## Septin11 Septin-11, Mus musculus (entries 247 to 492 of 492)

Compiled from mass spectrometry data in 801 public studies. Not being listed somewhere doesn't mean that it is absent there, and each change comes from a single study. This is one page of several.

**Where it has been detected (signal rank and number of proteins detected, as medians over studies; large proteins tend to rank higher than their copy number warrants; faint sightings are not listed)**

* forebrain excitatory neurons [no. 1300 of 4700 (1 study)]
* microglia [no. 1400 of 5600 (10 studies, middle half 1200 to 1700)]
* dorsal root ganglion macrophages [no. 810 of 1900 (1 study)]
* renal proximal tubule cells [no. 870 of 2000 (1 study)]
* KP-1 cells [no. 1200 of 3600 (1 study)]
* left ventricle [no. 1300 of 4800 (5 studies, 860 to 1700)]
* alveolar type 2 cells [no. 1200 of 3700 (1 study)]
* heart left ventricle [no. 1200 of 3500 (6 studies, 900 to 2500)]
* KPK cells [no. 1200 of 3700 (1 study)]
* embryo [no. 1500 of 5400 (2 studies, 690 to 2300)]
* ventral tegmental area [no. 1100 of 3200 (1 study)]
* hepatocellular carcinoma tumor [no. 700 of 1100 (1 study)]
* fetal liver HSPCs [no. 1300 of 3800 (1 study)]
* B16-F10 cells [no. 1900 of 7400 (1 study)]
* lineage-negative bone marrow cells [no. 1400 of 4000 (1 study)]
* skeletal muscle [no. 1300 of 3700 (11 studies, middle half 1000 to 1700)]
* mini-oocytes [no. 1700 of 6000 (1 study)]
* colonic mucus [no. 870 of 1500 (1 study)]
* tibialis anterior muscle [no. 1200 of 3000 (1 study)]
* late 2-cell embryo [no. 1600 of 5200 (2 studies, 1600 to 1700)]
* aortic arch [no. 1000 of 1900 (2 studies, 650 to 1400)]
* liver [no. 1600 of 4800 (75 studies, middle half 1200 to 2200)]
* colon epithelial cells [no. 1700 of 5800 (2 studies, 340 to 3200)]
* calvaria [no. 1600 of 4600 (1 study)]
* cornea [no. 780 of 1100 (1 study)]
* BMA3.1A7 cells [no. 1700 of 5500 (1 study)]
* MII oocytes [no. 1700 of 5200 (3 studies, 1100 to 1800)]
* heart [no. 1500 of 4200 (25 studies, middle half 1100 to 1800)]
* lens [no. 1300 of 3100 (2 studies, 1300 to 1400)]
* quadriceps muscle [no. 1300 of 3100 (3 studies, 1100 to 2800)]
* late 1-cell embryo [no. 1800 of 5200 (2 studies, 1700 to 1800)]
* MIN6 cells [no. 1800 of 5600 (2 studies, 660 to 3000)]
* pelvis [no. 2000 of 6100 (1 study)]
* 4-cell embryo [no. 1500 of 3600 (2 studies, 1300 to 1700)]
* Y1 cells [no. 1500 of 3400 (1 study)]
* 1-cell embryo [no. 1300 of 2500 (1 study)]
* Paneth cells (Mus musculus with Salmonella enterica) [no. 1700 of 4600 (1 study)]
* lung neutrophils [no. 1600 of 4000 (2 studies, 930 to 2300)]
* femur [no. 2100 of 6200 (1 study)]
* synovial fluid [no. 1200 of 2000 (1 study)]
* forearm bone [no. 2100 of 6400 (1 study)]
* induced regulatory T cells [no. 1600 of 3800 (1 study)]
* lymph node T cells [no. 2200 of 7000 (1 study)]
* morula [no. 1800 of 4300 (2 studies, 1300 to 2200)]
* Paneth cells [no. 1800 of 4600 (1 study)]
* Hoxb8-derived neutrophils [no. 1700 of 3900 (1 study)]
* splenic CD4+ T cells [no. 1100 of 1700 (1 study)]
* J774A.1 cells [no. 2100 of 5900 (1 study)]
* blood plasma [no. 1400 of 2400 (1 study)]
* oocytes and preimplantation embryos [no. 1400 of 2600 (1 study)]
* colon crypt stem cells [no. 1100 of 1600 (1 study)]
* kidney (Mus musculus with Mouse kidney parvovirus) [no. 1300 of 2100 (1 study)]
* embryo head [no. 2400 of 7400 (1 study)]
* monocytic MDSCs [no. 1200 of 1900 (1 study)]
* heart infarct border zone [no. 1500 of 2900 (1 study)]
* hepatoma cells [no. 2700 of 8600 (1 study)]
* 2-cell embryo [no. 1400 of 2200 (1 study)]
* cardiomyocytes [no. 2300 of 5800 (2 studies, 1600 to 3000)]
* soleus muscle [no. 2000 of 4200 (3 studies, 1500 to 2300)]
* rectus femoris muscle [no. 1600 of 2700 (1 study)]
* cecal submucosal edema [no. 1400 of 2100 (1 study)]
* preMegE bone marrow progenitors [no. 2100 of 4200 (1 study)]
* gastrocnemius muscle [no. 2100 of 3800 (4 studies, 1500 to 2900)]
* testis [no. 2900 of 7200 (5 studies, 1700 to 3400)]
* prostate [no. 1900 of 3100 (2 studies, 1600 to 2100)]
* preCFU-E bone marrow progenitors [no. 2300 of 4400 (1 study)]
* spermatocytes [no. 2900 of 7000 (1 study)]
* hepatocytes [no. 2500 of 4900 (4 studies, 790 to 4400)]
* small intestine epithelium [no. 2300 of 4200 (2 studies, 2000 to 2700)]
* gastric epithelial cells [no. 2800 of 4400 (1 study)]
* round spermatids [no. 3300 of 5200 (1 study)]
* colon epithelium (Mus musculus with Citrobacter rodentium) [no. 4200 of 6300 (1 study)]
* mammary xenograft tumor (Homo sapiens with Mus musculus) [no. 5000 of 8100 (1 study)]

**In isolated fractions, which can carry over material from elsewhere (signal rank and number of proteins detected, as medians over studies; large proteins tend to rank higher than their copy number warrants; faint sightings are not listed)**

* cerebral cortex, synaptic fraction [no. 10 of 1700 (1 study)]
* embryonic fibroblasts, chromatin gradient fraction 5 [no. 24 of 570 (1 study)]
* liver, extracellular matrix [no. 58 of 2800 (1 study)]
* frontal cortex, synaptosomes [no. 82 of 3000 (1 study)]
* embryonic fibroblasts, chromatin gradient fraction 4 [no. 67 of 1900 (1 study)]
* striatum synaptosomes, synaptosomes [no. 79 of 2500 (1 study)]
* brain, synaptoneurosomes [no. 120 of 4300 (1 study)]
* brain, synaptosomes [no. 83 of 1800 (1 study)]
* striatum, synaptosomes [no. 150 of 4300 (2 studies, 98 to 200)]
* brain microvessels, microvascular fragments [no. 220 of 9100 (1 study)]
* astrocytes, culture medium [no. 170 of 3400 (1 study)]
* retina, membranes [no. 200 of 4200 (1 study)]
* brain, membranes [no. 190 of 3900 (3 studies, 140 to 580)]
* inferior colliculus, synaptosome-enriched P2 fraction [no. 210 of 4700 (1 study)]
* cerebral cortex, synaptoneurosomes [no. 250 of 5500 (2 studies, 180 to 330)]
* lung, nuclear extract [no. 300 of 7400 (1 study)]
* C2C12 cells, cytoplasm [no. 320 of 6900 (1 study)]
* brain, synaptic vesicles [no. 230 of 3100 (1 study)]
* mouse embryonic fibroblasts, extracellular vesicles [no. 84 of 380 (1 study)]
* stem cells, chromatin [no. 300 of 4600 (1 study)]
* striatum, synaptic membranes [no. 230 of 2700 (2 studies, 200 to 260)]
* cortical cultures, culture medium [no. 220 of 2500 (1 study)]
* cerebral cortex, synaptosomes [no. 360 of 6400 (2 studies, 160 to 560)]
* cerebral cortex, cytosol [no. 460 of 8200 (1 study)]
* embryonic stem cells, nuclear extract [no. 320 of 3200 (2 studies, 190 to 440)]
* synaptosomes [no. 270 of 2300 (2 studies, 200 to 340)]
* embryonic fibroblasts, chromatin gradient fraction 3 [no. 180 of 990 (1 study)]
* forebrain, integral membranes [no. 250 of 1900 (1 study)]
* brain endothelial cells, culture medium [no. 260 of 2000 (1 study)]
* SCLC cells, extracellular vesicles [no. 280 of 2300 (1 study)]
* T-cell blasts, T-cell immunological synaptosomes [no. 340 of 3300 (1 study)]
* cerebellum, synaptic membranes [no. 330 of 3000 (1 study)]
* hippocampus, synaptic membranes [no. 320 of 2900 (1 study)]
* hippocampus, FACS-sorted mossy fiber synaptosomes [no. 300 of 2400 (1 study)]
* hippocampus, cytosol [no. 560 of 7800 (1 study)]
* brain, mitochondria [no. 340 of 2700 (2 studies, 190 to 490)]
* 4T1 cells, extracellular vesicles [no. 220 of 1100 (1 study)]
* sciatic nerve, myelin [no. 210 of 1000 (1 study)]
* striatum, synaptic mitochondria [no. 210 of 1000 (1 study)]
* T-cell blasts, exosomes [no. 370 of 3100 (1 study)]
* cortical cultures, culture medium (Mus musculus with Human alphaherpesvirus 1) [no. 350 of 2600 (1 study)]
* prefrontal cortex, synaptic membranes [no. 390 of 3100 (1 study)]
* brain, extracellular vesicles [no. 320 of 2100 (3 studies, 220 to 510)]
* tail tendon, high salt/SDS extract [no. 250 of 1100 (1 study)]
* TKE2 cells, extracellular vesicles [no. 260 of 1200 (1 study)]
* 9091 pancreatic cancer cells, culture medium [no. 390 of 2700 (1 study)]
* tail tendon, soluble fraction [no. 390 of 2600 (1 study)]
* hippocampus, synaptosomes [no. 440 of 3100 (5 studies, 240 to 750)]
* striatum, extracellular vesicles [no. 240 of 790 (1 study)]
* hippocampus, P2 membrane fraction [no. 450 of 2900 (1 study)]
* dermal microvascular endothelial cells, extracellular vesicles [no. 490 of 3300 (1 study)]
* bone marrow, cytoplasm [no. 750 of 7300 (1 study)]
* GT1-7 cells, light organelle pellet [no. 530 of 3500 (1 study)]
* dermal fibroblasts, culture medium [no. 310 of 1200 (2 studies, 150 to 460)]
* pancreas, soluble fraction [no. 590 of 4000 (1 study)]
* lung, soluble fraction [no. 410 of 1900 (1 study)]
* lung, insoluble fraction [no. 420 of 2000 (1 study)]
* pancreatic cancer cells, culture medium [no. 530 of 2800 (1 study)]
* brown adipocytes, mitochondria [no. 570 of 3200 (1 study)]
* embryonic stem cells, cytosol [no. 580 of 3300 (1 study)]
* GT1-7 cells, mitochondria [no. 600 of 3400 (1 study)]
* hippocampus, soluble fraction [no. 390 of 1500 (1 study)]
* early differentiated embryonic stem cells, chromatin [no. 680 of 4200 (1 study)]
* embryonic fibroblasts, culture medium [no. 490 of 2200 (2 studies, 190 to 790)]
* embryonic fibroblasts, chromatin gradient fraction 2 [no. 460 of 1900 (1 study)]
* cortical neuron neurites, neurites [no. 720 of 4500 (1 study)]
* small intestinal epithelial cells, cytosol [no. 760 of 4900 (1 study)]
* kidney, nuclear extract [no. 950 of 7200 (1 study)]
* embryonic stem cells, nucleus [no. 730 of 4200 (3 studies, 510 to 940)]
* blood plasma, extracellular vesicles [no. 450 of 1500 (1 study)]
* iKras PDAC cells, OOPS organic phase [no. 630 of 2600 (1 study)]
* gonadal white adipocytes, culture medium [no. 1000 of 6900 (1 study)]
* induced regulatory T cells, cell surface [no. 610 of 2400 (1 study)]
* brain and spinal cord, myelin [no. 840 of 4400 (1 study)]
* embryonic fibroblasts, membranes [no. 790 of 3700 (1 study)]
* MH-S cells, extracellular vesicles [no. 860 of 4300 (1 study)]
* brown adipose tissue, mitochondria [no. 880 of 4300 (1 study)]
* bone marrow neutrophils, neutrophil extracellular traps (Mus musculus with SFTS virus) [no. 890 of 4200 (1 study)]
* epiblast stem cells, chromatin [no. 880 of 4000 (1 study)]
* bone marrow, membranes [no. 1300 of 8500 (1 study)]
* 8661 pancreatic cancer cells, culture medium [no. 710 of 2600 (1 study)]
* small intestinal epithelial cells, membranes [no. 1100 of 6400 (1 study)]
* E0771 LM2 cells, plasma membrane [no. 850 of 3300 (1 study)]
* cancer-associated fibroblasts, culture medium [no. 900 of 3400 (1 study)]
* pluripotent stem cells, chromatin [no. 1200 of 5600 (1 study)]
* primary myoblasts, cytoplasm [no. 1000 of 3800 (1 study)]
* liver, nuclear extract [no. 1300 of 6500 (1 study)]
* mesothelial cells, membranes [no. 1300 of 6000 (1 study)]
* heart, membranes [no. 1300 of 4900 (1 study)]
* heart left ventricle, soluble fraction [no. 1400 of 5500 (1 study)]
* cortical neuron soma, soma [no. 1400 of 5800 (1 study)]
* bone marrow neutrophils, neutrophil extracellular traps [no. 1300 of 4600 (1 study)]
* brain endothelial cells, extracellular vesicles [no. 1400 of 4900 (1 study)]
* C2C12 cells, nucleus [no. 1600 of 5800 (1 study)]

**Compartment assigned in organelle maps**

* cytoplasm [liver]

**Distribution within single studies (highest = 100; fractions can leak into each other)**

* BV-2 cells 100, cultured microglia 67, microglia 49
* brain 100, kidney 34, liver 30
* brain 100, lung 37, spleen 28, large intestine 25, down to heart 13
* fractions of 4T1 cells: 2800 g pellet 100, large extracellular vesicles 90, blebbisomes 63, small extracellular vesicles 32, down to motile vesicles 27

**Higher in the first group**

* obese vs lean mice, ultracentrifugation-isolated AdEVs — adipocyte-derived extracellular vesicles from epididymal white adipose tissue of male C57BL/6J mice, isolated by ultracentrifugation — 1.6× (n=4)
* activated vs naive — primary B cells from mouse lymph nodes — 2.2× (n=3)
* anti-IgM (40 h) vs naive — B cells purified from lymph nodes of adult C57BL/6 mice — 1.9× (n=3)
* anti-IgM + anti-CD40 (40 h) vs naive — B cells purified from lymph nodes of adult C57BL/6 mice — 1.5× (n=3)
* 4 weeks vs 1 week of age — brain of C57BL/6J mice — 1.9× (n=9)
* high-fat diet vs normal chow diet — interscapular brown adipose tissue of mice — 1.4× (n=4)
* 24 h anti-CD3/CD28 activation vs resting, wild type — naive CD4 T cells sorted from lymph nodes of mice — 3.2× (n=3)
* 4 weeks high-fat diet then 4 weeks chow vs 8 weeks regular chow — epididymal visceral white adipose tissue of mice — 1.6× (n=5)
* Bud23 knockout (Mck-Cre) vs Cre-negative littermate control — hearts of 26-day-old Bud23 fl/fl mice — 2.5× (n=3)
* heterozygous Chchd10 mutant knock-in vs wild type — heart tissue of mice — 1.5× (n=4)
* unilateral ureteral obstruction vs sham operation — kidney of adult mice — 4.7× (n=5)
* CCl4 vs olive oil control — liver of male C57BL/6 mice — 1.3× (n=3)
* hepatocyte Tsc1 knockout with RagA GTP vs wild type — livers of adult female mice after 24 h fasting — 1.3× (n=4)
* advanced NASH (fibrotic) vs normal — liver of mice — 1.9× (n=8)
* liver-specific Lonp1 knockout vs wild type — liver of mice — 1.6× (n=3)
* 24 h activation with anti-CD3/CD28 vs resting, young mice — naive CD4+ T cells purified from spleens of mice — 3× (n=3)
* valinomycin with oleic acid vs valinomycin alone — mouse NIH-3T3 fibroblasts — 1.9× (n=3)
* postnatal day 15 vs day 10 — oocytes isolated from mouse ovaries — 1.9× (n=6)
* activated (CD11a-positive) vs control (CD11a-negative) CD4+ T cells, in wild-type mice — flow-sorted splenic CD4+ T cells from Plasmodium chabaudi-infected mice at day 6 of infection — 2.5× (n=3)
* activated (CD11a-positive) vs control (CD11a-negative) CD4+ T cells, in P2rx7 knockout mice — flow-sorted splenic CD4+ T cells from Plasmodium chabaudi-infected mice at day 6 of infection — 3.1× (n=3)
* human aromatase overexpression (AROM+) vs wild type — testis of 11-month-old male mice — 3× (n=3)
* Mov10l1 conditional knockout vs littermate control — testes of adult mice — 1.7× (n=5)
* high-fat diet vs control diet — visceral white adipose tissue of adult male C57BL/6 mice — 1.6× (n=6)

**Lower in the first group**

* trametinib plus nintedanib (3 days) vs untreated — secreted proteins in concentrated culture supernatant of mouse 9091 pancreatic cancer cells — 1.5× (n=3)
* TLR9 ligand added vs none, in wild-type B cells stimulated with anti-IgM and anti-CD40 — splenic CD23+ B cells from mice, purified and stimulated in vitro — 1.6× (n=4)
* TLR9 ligand added vs none, in Rock1 knockout B cells stimulated with anti-IgM and anti-CD40 — splenic CD23+ B cells from mice, purified and stimulated in vitro — 1.5× (n=4)
* Dmxl1 and Dmxl2 double knockout vs control sgRNA — conditioned Opti-MEM medium (secretome) of doxycycline-induced Cas9 mouse embryonic fibroblasts — 2.3× (n=5)
* day 4 neutrophils vs day 0 progenitors, control cells — neutrophils differentiated from mouse Hoxb8 cells for 4 days vs mouse Hoxb8 cell-derived progenitors, before differentiation — 1.7× (n=3)
* 4 weeks vs 1 week of age — kidney of C57BL/6J mice — 1.7× (n=10)
* DEN-induced tumor vs saline-treated liver — mitochondria isolated from liver of adult C3H/HeJ mice — 1.6× (n=8)
* IMT vs vehicle, both on a chow diet — ultrapure mitochondria isolated from liver of adult male C57BL/6N mice on a chow diet — 5× (n=3)
* 4F mini-oocytes (day 21) vs in vivo fully grown oocytes — oocyte-like cells (mini-oocytes) induced in culture from mouse embryonic stem cells vs fully grown oocytes collected from ovaries of mice — 2.6× (n=3)
* 8F mini-oocytes (day 21) vs in vivo fully grown oocytes — oocyte-like cells (mini-oocytes) induced in culture from mouse embryonic stem cells vs fully grown oocytes collected from ovaries of mice — 1.8× (n=3)
* valinomycin vs vehicle — mouse NIH-3T3 fibroblasts — 1.8× (n=3)
* DMXAA (4 h) vs DMSO — serum-free conditioned medium of mouse RAW264.7 macrophage cells — 1.8× (n=3)
* zygotene vs leptotene spermatocytes — sorted male germ cells from mouse testis — 2.1× (n=3)
* glutamatergic neuron-specific Fbxo7 knockout vs wild type — synaptic membrane fraction from striatum of mice — 1.8× (n=3)

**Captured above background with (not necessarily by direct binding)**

* anti-MYT1L pull-down vs IgG control, in wild-type mice — immunoprecipitates from brain hemispheres of newborn (P0) mice — 620× (n=3)
* anti-MYT1L pull-down vs IgG control, in heterozygous Myt1l mutant mice — immunoprecipitates from brain hemispheres of newborn (P0) mice — 1300× (n=3)
* anti-MYT1L pull-down vs IgG control, in homozygous Myt1l mutant mice — immunoprecipitates from brain hemispheres of newborn (P0) mice — 500× (n=3)
* alpha-adducin pull-down vs control IgG — co-immunoprecipitates from cultured mouse hippocampal neurons (DIV 20) — quantified only in adducin bait (n=2)
* CBX7-TAF3 dual reader-BASU pull-down vs nuclear BASU alone — streptavidin pull-downs of nuclear lysates from mouse embryonic stem cells expressing BASU-tagged constructs — 2.5× (n=4)
* EGFP-Fis1 pull-down vs EGFP-OMP25 pull-down — anti-GFP pull-downs from mouse fibroblasts expressing EGFP-tagged bait — quantified only in Fis1 bait (n=3)
* BIN1 isoform 1-TurboID vs cytosolic TurboID proximity labeling — streptavidin pull-downs of TurboID-biotinylated proteins from hippocampus-cortex of adult C57BL/6J mice expressing TurboID in neurons after 5 days of biotin in drinking water — 2× (n=9)
* BACE1-BirA (24 h biotin) vs sham-transfected control (48 h biotin) — streptavidin pull-downs from mouse HT-22 hippocampal cells — quantified only in BACE1-BirA 24 h (n=3)
* BACE1-BirA (48 h biotin) vs sham-transfected control (48 h biotin) — streptavidin pull-downs from mouse HT-22 hippocampal cells — quantified only in BACE1-BirA 48 h (n=3)
* KLF5 antibody pull-down vs IgG control — anti-KLF5 and control IgG immunoprecipitations from mouse trophoblast stem cells — 3.7× (n=3)

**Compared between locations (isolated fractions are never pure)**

* MoVes vs large EVs — extracellular vesicles from mouse 4T1 breast cancer cells — 3.9× lower (n=3)
* MDVs vs parental mitochondria, PINK1 wild-type — Mus musculus brain — 6.1× lower (n=3)
* MDVs vs parental mitochondria, PINK1 knockout — Mus musculus brain — 6.1× lower (n=3)
* pericentric heterochromatin vs whole nuclei, brain — Mus musculus brain — quantified only in brain nuclei (n=3)
* cerebellum vs frontal cortex — Mus musculus — 1.8× lower (n=8)
* GFP-positive interneurons vs GFP-negative cells, both from sham mice — Mus musculus — 2× higher (n=6)
* hippocampus vs cerebral cortex — Mus musculus — 1.8× lower (n=16)
* kidney vs brain — Mus musculus — 3× lower (n=2)
* kidney vs liver, ZT4 — Mus musculus nuclear extract — 1.6× higher (n=3)
* kidney vs liver, ZT7 — Mus musculus nuclear extract — 1.6× higher (n=3)
* kidney vs liver, ZT10 — Mus musculus nuclear extract — 2.5× higher (n=3)
* abscess vs cortex, 4 days post infection — Mus musculus — 1.9× higher (n=3)
* left atrium vs left ventricle — heart tissue of mice — 1.8× lower (n=3)
* liver vs brain — Mus musculus — 3.4× lower (n=2)
* lung vs liver, ZT7 — Mus musculus nuclear extract — 4.2× higher (n=3)
* lung vs liver, ZT10 — Mus musculus nuclear extract — 5.5× higher (n=3)
* mesangial cells vs endothelial cells — Mus musculus — 1.9× higher (n=5)
* sorted mast cells vs total peritoneal exudate cells — Mus musculus — 2.7× higher (n=6)
* epithelial cell-enriched fraction vs whole jejunum tissue — Mus musculus — 2.4× lower (n=9)
* TIS vs parental cell lysate — Mus musculus T-cell blasts — 1.9× higher (n=3)
* exosomes vs parental cell lysate — Mus musculus T-cell blasts — 2.5× higher (n=3)
* TIS vs parental cell lysate — Mus musculus T-cell blasts — 2× higher (n=3)
* exosomes vs parental cell lysate — Mus musculus T-cell blasts — 1.5× lower (n=3)
* tendon vs central muscle — soleus muscle of mice, dissected into parts — 1.8× higher (n=4)

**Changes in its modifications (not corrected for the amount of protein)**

* S19 phosphorylation (Q8C1B7): human ULK1 re-expression vs vector control, both starved in HBSS — ULK1/ULK2 double knockout mouse embryonic fibroblasts — 9× higher (n=5)
* S9 phosphorylation (Q8C1B7): HBSS starvation (1 h) vs fed DMEM, in ULK1-re-expressing cells — ULK1/ULK2 double knockout mouse embryonic fibroblasts — 1.9× higher (n=5)
* S9 phosphorylation (Q8C1B7): 72 h of epiblast-like cell induction vs untreated — mouse embryonic stem cells (E14TG2a) differentiated towards epiblast-like cells — 2.3× higher (n=4)